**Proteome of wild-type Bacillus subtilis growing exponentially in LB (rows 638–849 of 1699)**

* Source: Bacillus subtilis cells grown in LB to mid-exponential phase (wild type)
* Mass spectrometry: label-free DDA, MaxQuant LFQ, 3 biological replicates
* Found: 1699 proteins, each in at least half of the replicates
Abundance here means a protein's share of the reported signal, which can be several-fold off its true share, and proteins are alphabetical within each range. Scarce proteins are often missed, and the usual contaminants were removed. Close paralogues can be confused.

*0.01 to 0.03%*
* aroE (Shikimate dehydrogenase (NADP(+)))
* bdbD (Disulfide bond formation protein D)
* bshC (Putative cysteine ligase BshC)
* coaBC (Coenzyme A biosynthesis bifunctional protein CoaBC)
* coaX (Type III pantothenate kinase)
* ctc (General stress protein Ctc)
* ctpA (Carboxy-terminal processing protease CtpA)
* cymR (HTH-type transcriptional regulator CymR)
* dagK (Diacylglycerol kinase)
* degS (Signal transduction histidine-protein kinase/phosphatase DegS)
* disA (DNA integrity scanning protein DisA)
* dnaI (Replicative helicase loader DnaI)
* dps (General stress protein 20U)
* ecsA (ABC-type transporter ATP-binding protein EcsA)
* fadB (Probable enoyl-CoA hydratase)
* feuA (Iron-uptake system-binding protein)
* fliY (Flagellar motor switch phosphatase FliY)
* fur (Ferric uptake regulation protein)
* gatC (Glutamyl-tRNA(Gln) amidotransferase subunit C)
* gltA (Glutamate synthase [NADPH] large chain)
* gmk (Guanylate kinase)
* hemZ (Oxygen-independent coproporphyrinogen-III oxidase-like protein HemZ)
* hepS (Heptaprenyl diphosphate synthase component 1)
* ilvC (Ketol-acid reductoisomerase (NADP(+)))
* iolU (scyllo-inositol 2-dehydrogenase (NADP(+)) IolU)
* iolW (scyllo-inositol 2-dehydrogenase (NADP(+)) IolW)
* iscS1 (Putative cysteine desulfurase IscS 1)
* ispE (4-diphosphocytidyl-2-C-methyl-D-erythritol kinase)
* ispF (2-C-methyl-D-erythritol 2,4-cyclodiphosphate synthase)
* ispH (4-hydroxy-3-methylbut-2-enyl diphosphate reductase)
* lexA (LexA repressor)
* manR (Transcriptional regulator ManR)
* mccB (Cystathionine gamma-lyase)
* mcsB (Protein-arginine kinase)
* metAA (Homoserine O-acetyltransferase)
* mhqR (HTH-type transcriptional regulator MhqR)
* mntR (HTH-type transcriptional regulator MntR)
* moaE (Molybdopterin synthase catalytic subunit)
* moeA (Molybdopterin molybdenumtransferase)
* nfrA2 (FMN reductase [NAD(P)H])
* noc (Nucleoid occlusion protein)
* pabB (Aminodeoxychorismate synthase component 1)
* pepA (Probable cytosol aminopeptidase)
* perR (Peroxide operon regulator)
* polC (DNA polymerase III PolC-type)
* polX (DNA polymerase/3'-5' exonuclease PolX)
* ppaX (Pyrophosphatase PpaX)
* ptsA (Phosphotransferase enzyme IIA component PtsA)
* purE (N5-carboxyaminoimidazole ribonucleotide mutase)
* purH (Bifunctional purine biosynthesis protein PurH)
* queC (7-cyano-7-deazaguanine synthase)
* recJ (Single-stranded-DNA-specific exonuclease RecJ)
* rex (Redox-sensing transcriptional repressor Rex)
* ribC (Bifunctional riboflavin kinase/FMN adenylyltransferase)
* rimP (Ribosome maturation factor RimP)
* rocA (1-pyrroline-5-carboxylate dehydrogenase)
* rpe (Ribulose-phosphate 3-epimerase)
* rpoE (DNA-directed RNA polymerase subunit delta)
* rpoY (DNA-directed RNA polymerase subunit epsilon)
* rqcP (RQC P-site tRNA stabilizing factor)
* ruvA (Holliday junction branch migration complex subunit RuvA)
* sdaAA (Probable L-serine dehydratase, alpha chain)
* tagH (Teichoic acids export ATP-binding protein TagH)
* tagV (Polyisoprenyl-teichoic acid--peptidoglycan teichoic acid transferase TagV)
* thiI (Probable tRNA sulfurtransferase)
* thyA2 (Thymidylate synthase 2)
* uvrB (UvrABC system protein B)
* xpt (Xanthine phosphoribosyltransferase)
* yabD (Uncharacterized metal-dependent hydrolase YabD)
* yabN (Uncharacterized protein YabN)
* ycgT (Ferredoxin--NADP reductase 1)
* ycsE (5-amino-6-(5-phospho-D-ribitylamino)uracil phosphatase YcsE)
* yeaC (Uncharacterized protein YeaC)
* yeeB (Putative ATP-dependent helicase YeeB)
* yerA (Putative adenine deaminase YerA)
* yfhC (Putative NAD(P)H nitroreductase YfhC)
* yfmL (Probable ATP-dependent RNA helicase YfmL)
* yfmM (Uncharacterized ABC transporter ATP-binding protein YfmM)
* yfmR (Uncharacterized ABC transporter ATP-binding protein YfmR)
* ygxA (Uncharacterized protein YgxA)
* yhcW (Putative phosphatase YhcW)
* yhdR (Putative aspartate aminotransferase YhdR)
* yhfE (Putative aminopeptidase YhfE)
* yitU (5-amino-6-(5-phospho-D-ribitylamino)uracil phosphatase YitU)
* yjdA (Uncharacterized oxidoreductase YjdA)
* yknX (Putative efflux system component YknX)
* ykrA (Putative phosphatase YkrA)
* yktB (UPF0637 protein YktB)
* ykuR (N-acetyldiaminopimelate deacetylase)
* ymaB (Protein YmaB)
* yojF (Uncharacterized protein YojF)
* yojO (Uncharacterized protein YojO)
* yokE (SPbeta prophage-derived uncharacterized protein YokE)
* yopR (SPbeta prophage-derived uncharacterized protein YopR)
* ypoP (Uncharacterized HTH-type transcriptional regulator YpoP)
* ypuA (Uncharacterized protein YpuA)
* yqhL (Uncharacterized protein YqhL)
* yqhY (Uncharacterized protein YqhY)
* yqxC (Putative rRNA methyltransferase YqxC)
* yrhD (Uncharacterized protein YrhD)
* yrkL (Uncharacterized NAD(P)H oxidoreductase YrkL)
* ytmB (Uncharacterized protein YtmB)
* ytoQ (Uncharacterized protein YtoQ)
* ytpP (Thioredoxin-like protein YtpP)
* ytrE (ABC transporter ATP-binding protein YtrE)
* ytwF (Putative sulfurtransferase YtwF)
* yueH (Uncharacterized protein YueH)
* yusV (Probable siderophore transport system ATP-binding protein YusV)
* yvcI (Uncharacterized Nudix hydrolase YvcI)
* yxiF (Uncharacterized protein YxiF)
* zur (Zinc-specific metallo-regulatory protein)

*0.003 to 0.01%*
* aroH (Chorismate mutase AroH)
* azoR2 (FMN-dependent NADH:quinone oxidoreductase 2)
* brxC (Monothiol bacilliredoxin BrxC)
* bshA (N-acetyl-alpha-D-glucosaminyl L-malate synthase)
* cdd (Cytidine deaminase)
* cggR (Central glycolytic genes regulator)
* cgoX (Coproporphyrinogen III oxidase)
* cheW (Chemotaxis protein CheW)
* dapF (Diaminopimelate epimerase)
* darA (Cyclic di-AMP receptor A)
* dck (Deoxyadenosine/deoxycytidine kinase)
* dltC (D-alanyl carrier protein)
* dnaX (DNA polymerase III subunit tau)
* efeB (Deferrochelatase)
* ezrA (Septation ring formation regulator EzrA)
* fadR (Fatty acid metabolism regulator protein)
* ggaB (Minor teichoic acid biosynthesis protein GgaB)
* glcK (Glucokinase)
* glpP (Glycerol uptake operon antiterminator regulatory protein)
* guaC (GMP reductase)
* hemC (Porphobilinogen deaminase)
* hflX (GTPase HflX)
* htpX (Protease HtpX homolog)
* ilvA (L-threonine dehydratase biosynthetic IlvA)
* iolA (Malonate-semialdehyde dehydrogenase)
* licH (Probable 6-phospho-beta-glucosidase)
* malR (Transcriptional regulatory protein MalR)
* menF (Isochorismate synthase MenF)
* mgsA (Methylglyoxal synthase)
* misCA (Membrane protein insertase MisCA)
* moaC (Cyclic pyranopterin monophosphate synthase)
* motA (Motility protein A)
* nadK2 (NAD kinase 2)
* ohrA (Organic hydroperoxide resistance protein OhrA)
* oppD (Oligopeptide transport ATP-binding protein OppD)
* opuAC (Glycine betaine-binding protein OpuAC)
* pbpX (Putative penicillin-binding protein PbpX)
* phoP (Alkaline phosphatase synthesis transcriptional regulatory protein PhoP)
* purL (Phosphoribosylformylglycinamidine synthase subunit PurL)
* qoxB (Quinol oxidase subunit 1)
* queE (7-carboxy-7-deazaguanine synthase)
* rasP (Regulator of sigma-W protease RasP)
* rlbA (Probable ribosome maturation protein RlbA)
* rlmP (23S rRNA (guanosine(2553)-2'-O)-methyltransferase RlmP)
* rsbT (Serine/threonine-protein kinase RsbT)
* rsmE (Ribosomal RNA small subunit methyltransferase E)
* scpB (Segregation and condensation protein B)
* soj (Sporulation initiation inhibitor protein Soj)
* thiE (Thiamine-phosphate synthase)
* tmk (Thymidylate kinase)
* tsaB (tRNA threonylcarbamoyladenosine biosynthesis protein TsaB)
* tyrA (Prephenate dehydrogenase)
* uppS (Isoprenyl transferase)
* xylA (Xylose isomerase)
* yaaT (Stage 0 sporulation protein YaaT)
* ybeY (Endoribonuclease YbeY)
* yddK (Uncharacterized protein YddK)
* ydiF (Putative ATP-binding protein YdiF)
* ydiR (Type II restriction enzyme BsuMI component YdiR)
* yfjR (Uncharacterized oxidoreductase YfjR)
* yhcX (Probable hydrolase YhcX)
* yitV (Putative esterase YitV)
* yjcM (Uncharacterized protein YjcM)
* ykpB (Uncharacterized oxidoreductase YkpB)
* ykuM (Uncharacterized HTH-type transcriptional regulator YkuM)
* ylaL (Uncharacterized protein YlaL)
* ylaN (UPF0358 protein YlaN)
* ylbA (Uncharacterized protein YlbA)
* ylmE (Pyridoxal phosphate homeostasis protein)
* yneP (Putative acyl-CoA thioesterase YneP)
* yokG (SPbeta prophage-derived pesticidal crystal protein-like YokG)
* yopQ (SPbeta prophage-derived uncharacterized protein YopQ)
* yozC (Uncharacterized protein YozC)
* yozO (Uncharacterized protein YozO)
* ypiA (TPR repeat-containing protein YpiA)
* ypjD (Uncharacterized protein YpjD)
* ypmA (Uncharacterized protein YpmA)
* yqeK (Bis(5'-nucleosyl)-tetraphosphatase, symmetrical)
* yqhS (3-dehydroquinate dehydratase)
* yqzD (Uncharacterized protein YqzD)
* yrdC (Uncharacterized isochorismatase family protein YrdC)
* yrhF (Uncharacterized protein YrhF)
* yrrB (TPR repeat-containing protein YrrB)
* yrrK (Putative pre-16S rRNA nuclease)
* ytbE (Uncharacterized oxidoreductase YtbE)
* ytfP (Uncharacterized protein YtfP)
* ytkP (Probable cysteine synthase)
* ytqA (Uncharacterized protein YtqA)
* yueD (Benzil reductase ((S)-benzoin forming))
* yutE (Putative RNase YutE)
* yvbK (Uncharacterized N-acetyltransferase YvbK)
* yvbT (Uncharacterized protein YvbT)
* yvdD (LOG family protein YvdD)
* yvrC (Uncharacterized ABC transporter substrate-binding lipoprotein YvrC)
* yvyD (Ribosome hibernation promotion factor)
* ywbD (Putative ribosomal RNA large subunit methyltransferase YwbD)
* ywdF (Uncharacterized glycosyltransferase YwdF)
* ywhB (2-hydroxymuconate tautomerase)
* ywjG (Uncharacterized protein YwjG)
* ywlC (Threonylcarbamoyl-AMP synthase)
* ywlE (Protein-arginine-phosphatase)